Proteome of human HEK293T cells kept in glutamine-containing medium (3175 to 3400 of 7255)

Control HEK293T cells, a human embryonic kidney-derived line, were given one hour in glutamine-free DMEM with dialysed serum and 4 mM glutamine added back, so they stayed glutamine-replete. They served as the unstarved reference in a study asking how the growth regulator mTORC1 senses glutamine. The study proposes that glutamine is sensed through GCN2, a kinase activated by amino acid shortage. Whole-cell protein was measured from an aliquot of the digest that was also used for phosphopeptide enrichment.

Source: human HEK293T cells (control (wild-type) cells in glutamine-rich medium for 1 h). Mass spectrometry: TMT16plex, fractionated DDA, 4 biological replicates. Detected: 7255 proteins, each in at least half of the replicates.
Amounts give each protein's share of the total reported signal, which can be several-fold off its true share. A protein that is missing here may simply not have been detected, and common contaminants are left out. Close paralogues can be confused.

3175. DUS3L tRNA-dihydrouridine(47) synthase [NAD(P)(+)]-like [51 ppm]
3176. ZNF629 Zinc finger protein 629 [51 ppm]
3177. MPC2 Mitochondrial pyruvate carrier 2 [51 ppm]
3178. PNKP Bifunctional polynucleotide phosphatase/kinase [51 ppm]
3179. GOSR2 Golgi SNAP receptor complex member 2 [51 ppm]
3180. SETD1A Histone-lysine N-methyltransferase SETD1A [51 ppm]
3181. DDX39A ATP-dependent RNA helicase DDX39A [51 ppm]
3182. POLR2H DNA-directed RNA polymerases I, II, and III subunit RPABC3 [51 ppm]
3183. YTHDC1 YTH domain-containing protein 1 [51 ppm]
3184. RABGGTB Geranylgeranyl transferase type-2 subunit beta [51 ppm]
3185. TOLLIP Toll-interacting protein [51 ppm]
3186. ARHGEF1 Rho guanine nucleotide exchange factor 1 [51 ppm]
3187. BRPF1 Peregrin [51 ppm]
3188. KEAP1 Kelch-like ECH-associated protein 1 [51 ppm]
3189. CNNM4 Metal transporter CNNM4 [51 ppm]
3190. COG3 Conserved oligomeric Golgi complex subunit 3 [51 ppm]
3191. POLR3D DNA-directed RNA polymerase III subunit RPC4 [51 ppm]
3192. GTF2A2 Transcription initiation factor IIA subunit 2 [51 ppm]
3193. HAUS5 HAUS augmin-like complex subunit 5 [51 ppm]
3194. GUSB Beta-glucuronidase [50 ppm]
3195. DNA2 DNA replication ATP-dependent helicase/nuclease DNA2 [50 ppm]
3196. SLC30A9 Proton-coupled zinc antiporter SLC30A9, mitochondrial [50 ppm]
3197. MRPL4 Large ribosomal subunit protein uL4m [50 ppm]
3198. CARS2 Probable cysteine--tRNA ligase, mitochondrial [50 ppm]
3199. DNAJC5 DnaJ homolog subfamily C member 5 [50 ppm]
3200. STEEP1 STING ER exit protein [50 ppm]
3201. PAK4 Serine/threonine-protein kinase PAK 4 [50 ppm]
3202. DBR1 Lariat debranching enzyme [50 ppm]
3203. MGA MAX gene-associated protein [50 ppm]
3204. GID8 Glucose-induced degradation protein 8 homolog [50 ppm]
3205. VPS18 Vacuolar protein sorting-associated protein 18 homolog [50 ppm]
3206. AGPAT1 1-acyl-sn-glycerol-3-phosphate acyltransferase alpha [50 ppm]
3207. FNDC3A Fibronectin type-III domain-containing protein 3A [50 ppm]
3208. SEC23B Protein transport protein Sec23B [50 ppm]
3209. EHMT1 Histone-lysine N-methyltransferase EHMT1 [50 ppm]
3210. BLVRB Flavin reductase (NADPH) [50 ppm]
3211. HMG20A High mobility group protein 20A [50 ppm]
3212. BCL2L13 Bcl-2-like protein 13 [50 ppm]
3213. MED14 Mediator of RNA polymerase II transcription subunit 14 [50 ppm]
3214. OTULIN Ubiquitin thioesterase otulin [50 ppm]
3215. RPTOR Regulatory-associated protein of mTOR [50 ppm]
3216. CHCHD5 Coiled-coil-helix-coiled-coil-helix domain-containing protein 5 [50 ppm]
3217. POLR1G DNA-directed RNA polymerase I subunit RPA34 [50 ppm]
3218. MTF2 Metal-response element-binding transcription factor 2 [50 ppm]
3219. NDUFA6 NADH dehydrogenase [ubiquinone] 1 alpha subcomplex subunit 6 [50 ppm]
3220. NUDT12 NAD-capped RNA hydrolase NUDT12 [50 ppm]
3221. CDC42BPA Serine/threonine-protein kinase MRCK alpha [50 ppm]
3222. HDDC3 Guanosine-3',5'-bis(diphosphate) 3'-pyrophosphohydrolase MESH1 [50 ppm]
3223. TRNT1 CCA tRNA nucleotidyltransferase 1, mitochondrial [50 ppm]
3224. ACP6 Lysophosphatidic acid phosphatase type 6 [50 ppm]
3225. MED20 Mediator of RNA polymerase II transcription subunit 20 [50 ppm]
3226. ZFAND6 AN1-type zinc finger protein 6 [50 ppm]
3227. TUBGCP4 Gamma-tubulin complex component 4 [50 ppm]
3228. CGN Cingulin [50 ppm]
3229. TMED4 Transmembrane emp24 domain-containing protein 4 [50 ppm]
3230. RECQL5 ATP-dependent DNA helicase Q5 [49 ppm]
3231. SCLY Selenocysteine lyase [49 ppm]
3232. GATD1 Glutamine amidotransferase-like class 1 domain-containing protein 1 [49 ppm]
3233. MYO1E Unconventional myosin-Ie [49 ppm]
3234. MIA2 Melanoma inhibitory activity protein 2 [49 ppm]
3235. TTI1 TELO2-interacting protein 1 homolog [49 ppm]
3236. POLR3C DNA-directed RNA polymerase III subunit RPC3 [49 ppm]
3237. DBT Lipoamide acyltransferase component of branched-chain alpha-keto acid dehydrogenase complex, mitochondrial [49 ppm]
3238. RER1 Protein RER1 [49 ppm]
3239. EARS2 Nondiscriminating glutamyl-tRNA synthetase EARS2, mitochondrial [49 ppm]
3240. CFAP36 Cilia- and flagella-associated protein 36 [49 ppm]
3241. ENOPH1 Enolase-phosphatase E1 [49 ppm]
3242. PPP4R3B Serine/threonine-protein phosphatase 4 regulatory subunit 3B [49 ppm]
3243. PHC2 Polyhomeotic-like protein 2 [49 ppm]
3244. FBXL18 F-box/LRR-repeat protein 18 [49 ppm]
3245. GEMIN2 Gem-associated protein 2 [49 ppm]
3246. MRPL47 Large ribosomal subunit protein uL29m [49 ppm]
3247. CHTF18 Chromosome transmission fidelity protein 18 homolog [49 ppm]
3248. HS2ST1 Heparan sulfate 2-O-sulfotransferase 1 [49 ppm]
3249. MAP9 Microtubule-associated protein 9 [49 ppm]
3250. GGA3 ADP-ribosylation factor-binding protein GGA3 [49 ppm]
3251. COX7A2L Cytochrome c oxidase subunit 7A2-like, mitochondrial [49 ppm]
3252. FAM133B Protein FAM133B [49 ppm]
3253. ELOA Elongin-A [49 ppm]
3254. ARFIP2 Arfaptin-2 [49 ppm]
3255. MAP3K4 Mitogen-activated protein kinase kinase kinase 4 [49 ppm]
3256. PREB Guanine nucleotide-exchange factor SEC12 [49 ppm]
3257. NUSAP1 Nucleolar and spindle-associated protein 1 [49 ppm]
3258. CDCA8 Borealin [49 ppm]
3259. PHKB Phosphorylase b kinase regulatory subunit beta [49 ppm]
3260. RBM33 RNA-binding protein 33 [49 ppm]
3261. GOLGA7 Golgin subfamily A member 7 [49 ppm]
3262. MTMR9 Myotubularin-related protein 9 [49 ppm]
3263. ACAA1 3-ketoacyl-CoA thiolase, peroxisomal [49 ppm]
3264. POU2F1 POU domain, class 2, transcription factor 1 [48 ppm]
3265. ATP6V1F V-type proton ATPase subunit F [48 ppm]
3266. MTCH1 Mitochondrial carrier homolog 1 [48 ppm]
3267. STAU2 Double-stranded RNA-binding protein Staufen homolog 2 [48 ppm]
3268. SCAMP2 Secretory carrier-associated membrane protein 2 [48 ppm]
3269. PDCD6 Programmed cell death protein 6 [48 ppm]
3270. EPHA7 Ephrin type-A receptor 7 [48 ppm]
3271. COQ8A Atypical kinase COQ8A, mitochondrial [48 ppm]
3272. NEMF Ribosome quality control complex subunit NEMF [48 ppm]
3273. SHOC2 Leucine-rich repeat protein SHOC-2 [48 ppm]
3274. MCCC1 Methylcrotonoyl-CoA carboxylase subunit alpha, mitochondrial [48 ppm]
3275. SNU13 NHP2-like protein 1 [48 ppm]
3276. SNAP23 Synaptosomal-associated protein 23 [48 ppm]
3277. DOHH Deoxyhypusine hydroxylase [48 ppm]
3278. COMMD3 COMM domain-containing protein 3 [48 ppm]
3279. DHX33 ATP-dependent RNA helicase DHX33 [48 ppm]
3280. BTRC F-box/WD repeat-containing protein 1A [48 ppm]
3281. VPS51 Vacuolar protein sorting-associated protein 51 homolog [48 ppm]
3282. SMG6 Telomerase-binding protein EST1A [48 ppm]
3283. MPP2 MAGUK p55 subfamily member 2 [48 ppm]
3284. LIN28B Protein lin-28 homolog B [48 ppm]
3285. RNF126 E3 ubiquitin-protein ligase RNF126 [48 ppm]
3286. CASP2 Caspase-2 [48 ppm]
3287. CHUK Inhibitor of nuclear factor kappa-B kinase subunit alpha [48 ppm]
3288. ETNK1 Ethanolamine kinase 1 [48 ppm]
3289. TIGAR Fructose-2,6-bisphosphatase TIGAR [48 ppm]
3290. EHBP1 EH domain-binding protein 1 [47 ppm]
3291. AACS Acetoacetyl-CoA synthetase [47 ppm]
3292. SPIN1 Spindlin-1 [47 ppm]
3293. TMCO1 Calcium load-activated calcium channel [47 ppm]
3294. ADA Adenosine deaminase [47 ppm]
3295. DNAAF10 Dynein axonemal assembly factor 10 [47 ppm]
3296. SNX9 Sorting nexin-9 [47 ppm]
3297. LNPK Endoplasmic reticulum junction formation protein lunapark [47 ppm]
3298. GYG1 Glycogenin-1 [47 ppm]
3299. RPP30 Ribonuclease P protein subunit p30 [47 ppm]
3300. CCDC117 Coiled-coil domain-containing protein 117 [47 ppm]
3301. EGLN1 Egl nine homolog 1 [47 ppm]
3302. PLBD2 Putative phospholipase B-like 2 [47 ppm]
3303. DCK Deoxycytidine kinase [47 ppm]
3304. DHRS7B Dehydrogenase/reductase SDR family member 7B [47 ppm]
3305. HLA-C HLA class I histocompatibility antigen, C alpha chain [47 ppm]
3306. NUDT9 ADP-ribose pyrophosphatase, mitochondrial [47 ppm]
3307. FN3KRP Ketosamine-3-kinase [47 ppm]
3308. SAMD9 Sterile alpha motif domain-containing protein 9 [47 ppm]
3309. MRPL27 Large ribosomal subunit protein bL27m [47 ppm]
3310. TTC27 Tetratricopeptide repeat protein 27 [47 ppm]
3311. CDC6 Cell division control protein 6 homolog [47 ppm]
3312. MAD2L2 Mitotic spindle assembly checkpoint protein MAD2B [47 ppm]
3313. HERC4 Probable E3 ubiquitin-protein ligase HERC4 [47 ppm]
3314. ARFGEF2 Brefeldin A-inhibited guanine nucleotide-exchange protein 2 [47 ppm]
3315. KAT8 Histone acetyltransferase KAT8 [47 ppm]
3316. TFB2M Dimethyladenosine transferase 2, mitochondrial [47 ppm]
3317. AAGAB Alpha- and gamma-adaptin-binding protein p34 [47 ppm]
3318. IQGAP3 Ras GTPase-activating-like protein IQGAP3 [47 ppm]
3319. SYNRG Synergin gamma [47 ppm]
3320. PTGFRN Prostaglandin F2 receptor negative regulator [47 ppm]
3321. SKA3 Spindle and kinetochore-associated protein 3 [47 ppm]
3322. KLHDC4 Kelch domain-containing protein 4 [47 ppm]
3323. CTSC Dipeptidyl peptidase 1 [47 ppm]
3324. RABEPK Rab9 effector protein with kelch motifs [47 ppm]
3325. CASC3 Protein CASC3 [47 ppm]
3326. SLC25A22 Mitochondrial glutamate carrier 1 [46 ppm]
3327. LLPH Protein LLP homolog [46 ppm]
3328. EP400 E1A-binding protein p400 [46 ppm]
3329. LEMD2 LEM domain-containing protein 2 [46 ppm]
3330. VPS52 Vacuolar protein sorting-associated protein 52 homolog [46 ppm]
3331. USP38 Ubiquitin carboxyl-terminal hydrolase 38 [46 ppm]
3332. ZGPAT Zinc finger CCCH-type with G patch domain-containing protein [46 ppm]
3333. LAMTOR1 Ragulator complex protein LAMTOR1 [46 ppm]
3334. GNA11 Guanine nucleotide-binding protein subunit alpha-11 [46 ppm]
3335. RPUSD3 Mitochondrial mRNA pseudouridine synthase RPUSD3 [46 ppm]
3336. ACOT13 Acyl-coenzyme A thioesterase 13 [46 ppm]
3337. MED29 Mediator of RNA polymerase II transcription subunit 29 [46 ppm]
3338. ERBIN Erbin [46 ppm]
3339. PARP2 Poly [ADP-ribose] polymerase 2 [46 ppm]
3340. RLIG1 RNA ligase 1 [46 ppm]
3341. COPS5 COP9 signalosome complex subunit 5 [46 ppm]
3342. TRMT13 tRNA:m(4)X modification enzyme TRM13 homolog [46 ppm]
3343. CYFIP2 Cytoplasmic FMR1-interacting protein 2 [46 ppm]
3344. NUBP1 Cytosolic Fe-S cluster assembly factor NUBP1 [46 ppm]
3345. FYCO1 FYVE and coiled-coil domain-containing protein 1 [46 ppm]
3346. CBL E3 ubiquitin-protein ligase CBL [46 ppm]
3347. UBN2 Ubinuclein-2 [46 ppm]
3348. RABGEF1 Rab5 GDP/GTP exchange factor [46 ppm]
3349. ARL8B ADP-ribosylation factor-like protein 8B [46 ppm]
3350. RRP9 U3 small nucleolar RNA-interacting protein 2 [46 ppm]
3351. EIF4A2 Eukaryotic initiation factor 4A-II [46 ppm]
3352. PHIP PH-interacting protein [46 ppm]
3353. ATP6AP2 Renin receptor [46 ppm]
3354. SFSWAP Splicing factor, suppressor of white-apricot homolog [46 ppm]
3355. CWF19L2 CWF19-like protein 2 [46 ppm]
3356. MAPRE3 Microtubule-associated protein RP/EB family member 3 [46 ppm]
3357. CHLSN Protein cholesin [46 ppm]
3358. CDC20 Cell division cycle protein 20 homolog [46 ppm]
3359. MRPL50 Large ribosomal subunit protein mL50 [46 ppm]
3360. SUOX Sulfite oxidase, mitochondrial [46 ppm]
3361. QTRT1 Queuine tRNA-ribosyltransferase catalytic subunit 1 [46 ppm]
3362. HMGCL Hydroxymethylglutaryl-CoA lyase, mitochondrial [46 ppm]
3363. SEC24D Protein transport protein Sec24D [46 ppm]
3364. ACYP1 Acylphosphatase-1 [45 ppm]
3365. NUDT3 Diphosphoinositol polyphosphate phosphohydrolase 1 [45 ppm]
3366. IPO8 Importin-8 [45 ppm]
3367. JAM3 Junctional adhesion molecule C [45 ppm]
3368. NFRKB Nuclear factor related to kappa-B-binding protein [45 ppm]
3369. RRAGA Ras-related GTP-binding protein A [45 ppm]
3370. CARMIL1 F-actin-uncapping protein LRRC16A [45 ppm]
3371. PCLAF PCNA-associated factor [45 ppm]
3372. L3MBTL2 Lethal(3)malignant brain tumor-like protein 2 [45 ppm]
3373. YEATS4 YEATS domain-containing protein 4 [45 ppm]
3374. TMEM65 Transmembrane protein 65 [45 ppm]
3375. NSMCE1 Non-structural maintenance of chromosomes element 1 homolog [45 ppm]
3376. CLCN3 H(+)/Cl(-) exchange transporter 3 [45 ppm]
3377. HOMER1 Homer protein homolog 1 [45 ppm]
3378. PLD3 5'-3' exonuclease PLD3 [45 ppm]
3379. SEPTIN3 Neuronal-specific septin-3 [45 ppm]
3380. TRMT2A tRNA (uracil-5-)-methyltransferase homolog A [45 ppm]
3381. RTN1 Reticulon-1 [45 ppm]
3382. NISCH Nischarin [45 ppm]
3383. ZYG11B Protein zyg-11 homolog B [45 ppm]
3384. CBLL1 E3 ubiquitin-protein ligase Hakai [45 ppm]
3385. NDUFAF7 Protein arginine methyltransferase NDUFAF7, mitochondrial [45 ppm]
3386. SCPEP1 Retinoid-inducible serine carboxypeptidase [45 ppm]
3387. BRK1 Protein BRICK1 [45 ppm]
3388. RARS2 Probable arginine--tRNA ligase, mitochondrial [45 ppm]
3389. UPF3B Regulator of nonsense transcripts 3B [45 ppm]
3390. SMPD4 Sphingomyelin phosphodiesterase 4 [45 ppm]
3391. MRPL21 Large ribosomal subunit protein bL21m [45 ppm]
3392. ODR4 Protein odr-4 homolog [45 ppm]
3393. ELP6 Elongator complex protein 6 [45 ppm]
3394. TXNL4A Thioredoxin-like protein 4A [45 ppm]
3395. ACY1 Aminoacylase-1 [45 ppm]
3396. TSC22D4 TSC22 domain family protein 4 [45 ppm]
3397. ASPSCR1 Tether containing UBX domain for GLUT4 [45 ppm]
3398. ATOX1 Copper transport protein ATOX1 [45 ppm]
3399. RPL7L1 Ribosomal protein uL30-like [45 ppm]
3400. RTCA RNA 3'-terminal phosphate cyclase [45 ppm]